**WDR36 (WD repeat domain 36) in Chlorocebus sabaeus**

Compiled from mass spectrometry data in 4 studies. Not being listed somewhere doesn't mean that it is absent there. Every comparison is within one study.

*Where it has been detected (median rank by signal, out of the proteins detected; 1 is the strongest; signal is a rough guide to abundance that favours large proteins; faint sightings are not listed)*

COS-7 cells — rank 1500 of 7900 (1 study)
Vero E6 cells (Chlorocebus sabaeus with Severe acute respiratory syndrome coronavirus 2) — rank 1700 of 4400 (3 studies, 960 to 3200)
Vero E6 cells — rank 2400 of 5100 (2 studies, 1500 to 3400)